== CLDND1 Claudin domain-containing protein 1 in Homo sapiens [Q9NY35] ==

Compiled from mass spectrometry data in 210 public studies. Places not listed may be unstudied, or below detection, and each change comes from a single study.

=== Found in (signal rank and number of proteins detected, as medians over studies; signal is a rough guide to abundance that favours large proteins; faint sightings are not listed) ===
brainstem | #1200 of 4000 (1 study)
head and neck squamous cell carcinoma tumor | #2100 of 9200 (1 study)
COR-L24 cells | #2200 of 8500 (1 study)
temporal cortex | #1800 of 4800 (2 studies, 1400 to 2200)
substantia nigra | #2100 of 5000 (2 studies, 1800 to 2400)
iPSC-derived dopaminergic neurons | #2800 of 8800 (1 study)
bile duct | #2100 of 4600 (1 study)
cerebral cortex | #2300 of 5500 (3 studies, 1200 to 2900)
CD4+ CAR-T cells | #2300 of 5100 (1 study)
white matter | #2500 of 5200 (2 studies, 2400 to 2600)
blood | #2100 of 3400 (1 study)
dermal fibroblasts | #3000 of 7200 (2 studies, 2600 to 3400)
MCF10A cells | #3100 of 7400 (3 studies, 3000 to 4600)
cultured cancer cells | #3300 of 8300 (1 study)
3D bone model | #2100 of 3300 (1 study)
A673 cells | #2900 of 6300 (1 study)
SW1463 cells | #3700 of 8600 (1 study)
cerebellum | #2400 of 3700 (1 study)
bladder cancer cell lines | #2800 of 4900 (1 study)
MIA PaCa-2 cells | #3600 of 7700 (2 studies, 3000 to 4100)
iPSC-derived cortical neurons | #2800 of 4600 (1 study)
Huh7 cells (Homo sapiens with Severe acute respiratory syndrome coronavirus 2) | #3600 of 7600 (1 study)
liver | #2900 of 4900 (3 studies, 2100 to 3600)
CD4+ T cells | #3700 of 7700 (2 studies, 3600 to 3800)
placenta barrier model | #3500 of 7000 (1 study)
SU.86.86 cells | #3800 of 7900 (1 study)
HaCaT cells | #4100 of 9000 (2 studies, 3500 to 4700)
CD8+ CAR-T cells | #3400 of 6400 (1 study)
MDA-MB-231 cells | #3000 of 4900 (7 studies, 1700 to 3300)
MelJuSo cells | #3600 of 6700 (1 study)
iPSC-derived cardioids | #3000 of 4600 (1 study)
trophectoderm-like cells | #4100 of 8600 (1 study)
hepatic stellate cells | #3600 of 6400 (1 study)
MCF7 cells | #4200 of 8900 (1 study)
frontal cortex | #3300 of 5500 (2 studies, 2900 to 3800)
prefrontal cortex | #4200 of 8500 (1 study)
PC-3 cells | #3900 of 7200 (4 studies, 3300 to 4500)
Huh7 cells | #3900 of 7500 (6 studies, 3500 to 5300)
HT-1080 cells | #4200 of 8200 (3 studies, 2700 to 5400)
BE(2)-C cells | #4000 of 7400 (1 study)
THP-1 macrophages | #3500 of 5600 (1 study)
A431 cells | #4100 of 8000 (2 studies, 3300 to 5000)
thoracic aorta | #3900 of 6800 (1 study)
T cells | #3400 of 5100 (1 study)
high-grade glioma | #3200 of 4600 (1 study)
iPSC-derived neurons | #4100 of 7600 (2 studies, 3600 to 4700)
AML cells | #3600 of 5700 (1 study)
HCT116 cells | #4000 of 7100 (10 studies, middle half 3400 to 5000)
THP-1 cells | #3700 of 6000 (1 study)
melanoma cells | #4200 of 7400 (1 study)
OV231 cells | #4100 of 7200 (1 study)
N/TERT-1 keratinocytes | #4000 of 6900 (1 study)
NCI-H660 cells | #4700 of 9500 (1 study)
induced neurons | #4300 of 7800 (2 studies, 3700 to 4900)
DLD-1 cells | #4700 of 9300 (2 studies, 3600 to 5900)
liver sinusoidal endothelial cells | #4100 of 6800 (1 study)
293T cells | #4300 of 7600 (1 study)
HEK293T cells | #4900 of 9600 (3 studies, 3600 to 5900)
KYSE-270 cells | #4600 of 8300 (1 study)
U-87 MG cells | #4500 of 7900 (2 studies, 4400 to 4600)
fibroblasts | #4400 of 7600 (1 study)
293T cells (Homo sapiens with Severe acute respiratory syndrome coronavirus 2) | #4400 of 7600 (1 study)
ARPE-19 cells | #4100 of 6600 (2 studies, 3100 to 5100)
jejunal enteroids | #4200 of 6700 (1 study)
TT cells | #4600 of 8100 (1 study)
MDA-MB-468 cells | #5300 of 11000 (1 study)
U2OS cells | #4200 of 6700 (5 studies, 2500 to 4600)
OVCAR-3 cells | #4800 of 8700 (2 studies, 4500 to 5100)
U937 cells | #4400 of 7300 (1 study)
Huh7 cells (Homo sapiens with SARS coronavirus) | #4200 of 6500 (1 study)
A549 cells | #4700 of 8100 (5 studies, 4300 to 5500)
EBC-1 cells | #4400 of 7100 (1 study)
Huh7 cells (Homo sapiens with MERS coronavirus) | #4300 of 6900 (1 study)
SNU-C5 cells (Homo sapiens with Escherichia coli) | #5000 of 9100 (1 study)
SNU-C5 cells | #4700 of 8000 (1 study)
K029A cells | #4400 of 6600 (1 study)
HFFF-TERT fibroblasts (Homo sapiens with Human betaherpesvirus 5) | #4200 of 6200 (1 study)
HMy2.C1R cells | #4800 of 7700 (1 study)
induced pluripotent stem cells | #5100 of 8700 (2 studies, 4900 to 5200)
HepG2 cells | #5000 of 8500 (3 studies, 4900 to 5600)
HAP1 cells | #5000 of 8300 (2 studies, 4900 to 5000)
Ewing sarcoma cells | #4700 of 7300 (1 study)
HEK293 cells | #4800 of 7600 (6 studies, 3600 to 7200)
LS1034 cells | #4900 of 7900 (1 study)
iPSC-derived astrocytes (Homo sapiens with JC polyomavirus) | #4800 of 7600 (1 study)
Jurkat cells | #5200 of 8800 (2 studies, 4300 to 6100)
LPS141 cells | #5000 of 8200 (1 study)
H441 cells | #4900 of 7700 (2 studies, 4300 to 5500)
OECM-1 cells | #4600 of 6700 (1 study)
ovarian tumor | #5300 of 8900 (1 study)
GP2d cells | #4600 of 6700 (1 study)
K562 cells | #5100 of 8100 (2 studies, 4600 to 5500)
LS180 cells | #5900 of 11000 (1 study)
kidney tubular epithelial cells | #5400 of 9200 (1 study)
Ramos cells | #4700 of 6800 (1 study)
pancreatic tumor | #5000 of 7600 (1 study)
cholangiocytes | #4900 of 7500 (1 study)
A549-hACE2 cells | #4700 of 6700 (1 study)
NCI-H1975 cells | #5100 of 7900 (1 study)
skin organoid epidermis | #4800 of 7100 (1 study)
articular chondrocytes | #4900 of 7200 (1 study)
Caco-2 cells | #5000 of 7400 (1 study)
BLM cells | #5100 of 7700 (1 study)
lymphoma cell lines | #5500 of 9100 (1 study)
HT-29 cells | #5700 of 9400 (2 studies, 5300 to 6000)
Caco-2 cells (Homo sapiens with Severe acute respiratory syndrome coronavirus 2) | #5000 of 7400 (1 study)
DAOY cells | #4900 of 7000 (1 study)
LNCaP cells | #5100 of 7700 (2 studies, 4300 to 6000)
SW480 cells | #5400 of 8500 (3 studies, 4300 to 6300)
endothelial colony forming cells | #5400 of 8300 (1 study)
Calu-3 cells | #5100 of 7400 (1 study)
iPSC-derived macrophages | #5600 of 9100 (1 study)
Calu-3 cells (Homo sapiens with Severe acute respiratory syndrome coronavirus 2) | #5100 of 7400 (1 study)
GAMG cells | #5100 of 7400 (1 study)
SK-MEL-147 cells | #5300 of 8000 (1 study)
valve interstitial cells | #5300 of 7600 (1 study)
blood outgrowth endothelial cells | #5600 of 8300 (1 study)
SW620 cells | #5400 of 7900 (1 study)
NCI-H2030 cells | #5500 of 7900 (1 study)
1321N1 cells | #6400 of 11000 (1 study)
glioma stem cells | #5700 of 8500 (2 studies, 4900 to 6500)
Merkel cell carcinoma xenograft tumor (Homo sapiens with Mus musculus) | #6400 of 11000 (1 study)
SH-SY5Y cells | #6000 of 9400 (3 studies, 4500 to 6500)
cardiac endothelial cells | #5800 of 8400 (1 study)
MM.1S cells | #5800 of 8300 (1 study)
liver endothelial cells | #5800 of 8400 (1 study)
T-REx-293 cells | #6100 of 8900 (1 study)
PSN1 cells | #6200 of 8900 (1 study)
iPSC-derived cardiomyocytes | #7000 of 11000 (1 study)
SK-MEL-28 cells | #7000 of 11000 (1 study)

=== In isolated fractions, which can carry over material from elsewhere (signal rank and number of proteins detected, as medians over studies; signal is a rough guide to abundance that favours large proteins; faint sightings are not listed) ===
BJAB cells, cell surface | #160 of 940 (1 study)
brain white matter, myelin | #360 of 4600 (1 study)
B-ALL cell lines, cell surface | #170 of 750 (1 study)
MM.1S cells, cell surface | #350 of 2900 (1 study)
T128 cells, cell surface | #370 of 2800 (1 study)
REH cells, cell surface | #340 of 2300 (1 study)
ARPE-19 cells, extracellular vesicles | #300 of 1700 (1 study)
myeloma cell lines, cell surface | #230 of 850 (1 study)
ARPE-19 cells, early endosomes | #440 of 2600 (1 study)
pancreatic stellate cells, cell surface | #360 of 1800 (1 study)
TOM-1 cells, cell surface | #430 of 2300 (1 study)
C91/PL cells, virions (Homo sapiens with Human T-lymphotropic virus 1) | #410 of 2100 (1 study)
SUP-B15 cells, cell surface | #440 of 2300 (1 study)
RS4;11 cells, cell surface | #500 of 2600 (1 study)
SEM cells, cell surface | #470 of 2400 (1 study)
NB-EBC1 cells, plasma membrane | #700 of 5000 (1 study)
HIPEC cells, extracellular vesicles (Homo sapiens with Human betaherpesvirus 5) | #480 of 2300 (1 study)
KOPN-8 cells, cell surface | #500 of 2100 (1 study)
EBV B lymphoblastoid cells, cell surface | #570 of 2700 (1 study)
L363 cells, cell surface | #600 of 3000 (1 study)
HEK293T cells, extracellular vesicles | #640 of 3400 (2 studies, 170 to 1100)
BEL-1 cells, cell surface | #570 of 2300 (1 study)
AMO-1 cells, cell surface | #630 of 2600 (3 studies, 440 to 770)
SH-SY5Y cells, cell surface | #590 of 2300 (1 study)
SH-SY5Y cells, plasma membrane | #840 of 4600 (1 study)
MOLM-14 cells, extracellular vesicles | #680 of 2800 (1 study)
MDA-MB-231 cells, extracellular vesicles | #620 of 2100 (1 study)
lung adenocarcinoma cell lines, membranes | #650 of 2200 (1 study)
SK-N-AS cells, plasma membrane | #920 of 4400 (1 study)
SK-N-BE(2)-C cells, plasma membrane | #980 of 4900 (1 study)
vascular smooth muscle cells, extracellular vesicles | #900 of 3900 (1 study)
Jurkat cells, extracellular vesicles | #870 of 3600 (1 study)
RPMI 8226 cells, cell surface | #800 of 2900 (2 studies, 670 to 920)
neuroblastoma xenograft, plasma membrane | #1200 of 4400 (1 study)
glioblastoma cells, mitochondria-associated membranes | #1700 of 7500 (1 study)
NGP cells, plasma membrane | #1500 of 5500 (1 study)
spinal cord, synaptoneurosomes | #1600 of 5500 (1 study)

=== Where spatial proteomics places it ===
plasma membrane | Flp-In 293 cells, MRC-5 cells, fibroblasts, HCC827 cells, HEK293 cells, SGBS preadipocytes, iNeurons, CFBE41o- cells, A549 cells

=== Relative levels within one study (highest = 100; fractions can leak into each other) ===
upper aerodigestive tract cancer cell lines 100, thyroid cancer cells 95, ovary cancer cell lines 76, esophagus cancer cell lines 74, down to haematopoietic and lymphoid cancer cell lines 31
BT-549 cells 100, HCC70 cells 81, HCC1187 cells 70, HCC1937 cells 64, down to LCC2 cells 47
SUM149PT cells 100, HCC38 cells 83, BT-20 cells 79, HCC1143 cells 78, down to MCF7 cells 54
REH cells cell surface 100, TOM-1 cells cell surface 99, SEM cells cell surface 65, SUP-B15 cells cell surface 61, down to BV-173 cells cell surface 16
TALL-104 cells 100, CCRF-HSB-2 cells 89, CCRF-SB cells 70, COG-LL-355h cells 70, down to BE-13 cells 43
COR-L24 cells 100, SU.86.86 cells 33, KYSE-270 cells 21, TT cells 21

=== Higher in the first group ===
3 µM Compound X (18 h) vs DMSO vehicle — primary human intrahepatic cholangiocytes grown in culture — 1.6-fold (n=3)
Alzheimer's disease (Braak 4-6) vs non-demented controls (Braak 0-3) — frontal cortex tissue homogenates from human donors — 1.5-fold (n=30)
gefitinib-resistant HCC827/GR vs parental HCC827 — human HCC827 lung adenocarcinoma cells — 1.9-fold (n=3)
chronic heat stress 39 °C for 4 days vs 37 °C, wild type — human HEK293T cells — 1.6-fold (n=3)
14 days on 2D polystyrene vs day 0 — CD34-positive hematopoietic stem cells from mobilized peripheral blood of healthy donors, expanded in vitro — 2.1-fold (n=4)
14 days on 3D PDMS scaffolds vs day 0 — CD34-positive hematopoietic stem cells from mobilized peripheral blood of healthy donors, expanded in vitro — 2-fold (n=4)
Torin2 (24 h) vs DMSO — human HMC3 microglial cells — 1.5-fold (n=3)
PHD2 and GSTP1 double knockout vs control — human HT29 colorectal cancer cells — 1.7-fold (n=3)
Ngn2-induced neurons (18 days) vs hiPSCs — human hiPSC-derived Ngn2-induced neurons vs human hiPSCs — 11-fold (n=2)
day 4 vs day 0 of neuronal differentiation — H9 human embryonic stem cells differentiating into induced neurons by NGN2 induction — 1.4-fold (n=2)
day 6 vs day 0 of neuronal differentiation — H9 human embryonic stem cells differentiating into induced neurons by NGN2 induction — 1.6-fold (n=2)
day 8 vs day 0 of neuronal differentiation — H9 human embryonic stem cells differentiating into induced neurons by NGN2 induction — 1.5-fold (n=2)
day 10 vs day 0 of neuronal differentiation — H9 human embryonic stem cells differentiating into induced neurons by NGN2 induction — 1.7-fold (n=2)
day 12 vs day 0 of neuronal differentiation — H9 human embryonic stem cells differentiating into induced neurons by NGN2 induction — 1.9-fold (n=2)
day 7 of neuronal induction vs undifferentiated iPSCs — human iPSC-derived cells carrying doxycycline-inducible NGN2, cultured feeder-free — 2.1-fold (n=3)
day 14 of neuronal induction vs undifferentiated iPSCs — human iPSC-derived cells carrying doxycycline-inducible NGN2, cultured feeder-free — 2.2-fold (n=3)
day 13 of differentiation vs day 0 iPSCs — human Ff-I01 iPSCs differentiated into hepatocyte-like cells in 2D culture — 2.1-fold (n=3)
pitavastatin (24 h) vs DMSO, in BRAF-inhibitor resistant cells — human K029A melanoma cells — 1.4-fold (n=3)
ATP6V1E1 knockdown vs non-targeting control — lysosomes isolated by Lyso-IP from human K562 CRISPRi cells (total lysosomal extract) — 2.1-fold (n=3)
palbociclib (7 days) vs DMSO, in serum-containing medium — human MDA-MB-231 breast cancer cells — 1.5-fold (n=2)
DOT1L inhibitor plus EZH2 inhibitor vs DMSO — human OCI-Ly18 diffuse large B cell lymphoma cells — 1.6-fold (n=4)
500 nM brequinar (7 days) vs DMSO — human PaTu-8902 pancreatic cancer cells — 1.3-fold (n=3)
5 uM brequinar (7 days) vs DMSO — human PaTu-8902 pancreatic cancer cells — 1.3-fold (n=3)
day 3 vs day 0 of neuronal induction, 3D culture — human ReNcell neural stem cells differentiated into neurons — 1.6-fold (n=2)
day 8 vs day 0 of neuronal induction, 3D culture — human ReNcell neural stem cells differentiated into neurons — 1.9-fold (n=2)
day 18 vs day 0 of neuronal induction, 3D culture — human ReNcell neural stem cells differentiated into neurons — 1.7-fold (n=2)
10 µM TBBPA vs DMSO (8 days) — in vitro differentiated human SGBS adipocytes — 1.6-fold (n=4)
differentiation for 10 days vs undifferentiated, wild type — human SH-SY5Y neuroblastoma cells — 1.8-fold (n=3)
MVA infection (12 h) vs mock-infected (12 h) — PMA-differentiated human THP-1 macrophages — 1.4-fold (n=2)
MVA infection with cytosine arabinoside (12 h) vs mock-infected (12 h) — PMA-differentiated human THP-1 macrophages — 1.4-fold (n=2)
chloroquine vs untreated — small extracellular vesicles from human triple-negative breast cancer cells — 1.5-fold (n=3)
chloroquine vs untreated, both in MAP1LC3B knockout — small extracellular vesicles from human triple-negative breast cancer cells — 1.9-fold (n=2)
DON plus prostratin vs untreated — human U937 promonocytic cells — 1.5-fold (n=3)
reconditioning with whole blood vs decellularized — tissue-engineered human veins — 2-fold (n=15)

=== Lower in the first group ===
22Rv1 prostate cancer cells vs benign RWPE-1 cells, both in MEM — human 22Rv1 prostate cancer cells vs human RWPE-1 benign prostate epithelial cells — 1.9-fold (n=3)
ITM2B knockdown vs control — migrasomes purified from human 786-O renal carcinoma cells — 1.6-fold (n=3)
covalent PIN1 inhibitor CL41 vs DMSO — cultured human cells — 1.3-fold (n=2)
embryoid bodies vs iPSCs — embryoid bodies differentiated from human hi12 iPSCs vs human hi12 induced pluripotent stem cells — 1.4-fold (n=3)
indisulam (24 h) vs DMSO — human HCT116 cells — 2.7-fold (n=6)
iPSC 201B7 vs parental dermal fibroblasts — human induced pluripotent stem cells 201B7 vs human dermal fibroblasts HDF1388 in culture — 2.1-fold (n=3)
LNCaP prostate cancer cells vs benign RWPE-1 cells, both in MEM — human LNCaP prostate cancer cells vs human RWPE-1 benign prostate epithelial cells — 1.6-fold (n=3)
100 nM crenolanib vs DMSO control — extracellular vesicles secreted by human MOLM-14 acute myeloid leukemia cells — 1.4-fold (n=3)
MPP8 knockout vs non-targeting control — human SK-N-BE2 neuroblastoma cells expressing Cas9 — quantified only in NTC control (n=3)

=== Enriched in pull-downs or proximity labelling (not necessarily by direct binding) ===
anti-PD-L1 proximity biotinylation pull-down vs IgG1 isotype control — streptavidin pull-downs of surface proximity-biotinylated proteins from human BLM melanoma cells — 4.5-fold (n=3)
N-terminally FLAG-HA-tagged FAM98A pull-down vs parental cells without construct — anti-FLAG pull-downs from human HEK Flp-In T-REx 293 cells — quantified only in FAM98A N-tag (n=3)
CD47 pull-down vs control vector — anti-HA pull-downs from human glioblastoma cells — quantified only in CD47 full length (n=3)
Kir2.1 wild-type BioID vs transmembrane control BioID — BirA*-FLAG bait BioID streptavidin pull-downs from human Flp-In T-REx 293 cells — quantified only in Kir2.1 WT (n=3)
EPHB6-BirA*-FLAG pull-down vs YFP-BirA*-FLAG control — streptavidin pull-downs from human Flp-In T-REx HEK293 cells expressing BirA* fusion proteins, treated with tetracycline and biotin — quantified only in EPHB6 bait (n=3)
PXN full-length pull-down vs eDHFR control — Virotrap particle anti-FLAG pull-downs from human HEK293T cells — quantified only in PXN full-length (n=3)
PXN N-terminal proteoform pull-down vs eDHFR control — Virotrap particle anti-FLAG pull-downs from human HEK293T cells — quantified only in PXN proteoform (n=3)
with hydroxylamine vs without hydroxylamine — acyl-biotin exchange pull-downs from human HEK293T cells — quantified only in with hydroxylamine (n=2)
GFP-TSPN6 pull-down vs GFP alone — anti-GFP pull-downs from human MCF-7 cells overexpressing GFP-tagged proteins vs anti-GFP pull-downs from human MCF-7 cells overexpressing GFP — quantified only in GFP-TSPN6 (n=4)

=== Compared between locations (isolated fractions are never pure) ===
membrane/organelle fraction vs cytosol, resting cells — Homo sapiens CD4+ T cells — 2.7-fold higher (n=3)
isolated cerebral vessels vs bulk cortical tissue — cortical brain tissue of healthy adult humans — 3.2-fold lower (n=4)
nuclear vs cytoplasmic fraction, mock-infected — Homo sapiens foreskin fibroblasts — quantified only in Nucleus mock (n=3)
100,000 g pellet vs 10,000 g pellet — extracellular vesicles from conditioned medium of human Jurkat cells — 2.4-fold higher (n=3)
nucleus vs cytosol — human neural stem cells — 2-fold higher (n=4)
small extracellular vesicles vs cell lysate — human SW480 colorectal cancer cells — quantified only in SW480 sEV (n=3)
large extracellular vesicles vs cell lysate — human SW480 colorectal cancer cells — quantified only in SW480 lEV (n=3)
small extracellular vesicles vs cell lysate — human SW620 colorectal cancer cells — quantified only in SW620 sEV (n=3)
large extracellular vesicles vs cell lysate — human SW620 colorectal cancer cells — quantified only in SW620 lEV (n=3)

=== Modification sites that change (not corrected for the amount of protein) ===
K248 ubiquitylation (GlyGly on lysine) (Q9NY35): atrial fibrillation vs sinus rhythm — left atrial appendage tissue of patients undergoing cardiac valve surgery — 2.4-fold higher (n=3)